Title: Human herpesvirus 1 UL51 (Tegument protein UL51) [P10235]

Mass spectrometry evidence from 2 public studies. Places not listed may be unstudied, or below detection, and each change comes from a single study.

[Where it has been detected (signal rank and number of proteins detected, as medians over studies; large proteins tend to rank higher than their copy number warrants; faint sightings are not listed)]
  monocyte-derived mature dendritic cells (Homo sapiens with Human alphaherpesvirus 1) — #1200 of 3900 (1 study)
  mature monocyte-derived dendritic cells (Homo sapiens with human herpesvirus 1) — #1600 of 3800 (1 study)
  iPSC-derived neurons (Homo sapiens with Human alphaherpesvirus 1) — #4200 of 8400 (1 study)

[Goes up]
  human iPSC-derived (KOLF2.1J) neurons differentiated for 21 days | HSV-1 (MOI 0.1, 5 days) vs mock infection | 17x (n=3)
  human iPSC-derived (KOLF2.1J) neurons differentiated for 21 days | HSV-1 (MOI 1, 5 days) vs mock infection | 18x (n=3)
  human iPSC-derived (KOLF2.1J) neurons differentiated for 21 days | HSV-1 (MOI 5, 5 days) vs mock infection | 17x (n=3)
  monocyte-derived mature dendritic cells generated in culture from human blood | HSV-1 infection (8 h) vs mock infection | quantified only in HSV-1 8 h (n=3)
  monocyte-derived mature dendritic cells generated in culture from human blood | HSV-2 infection (16 h) vs mock infection | quantified only in HSV-2 16 h (n=3)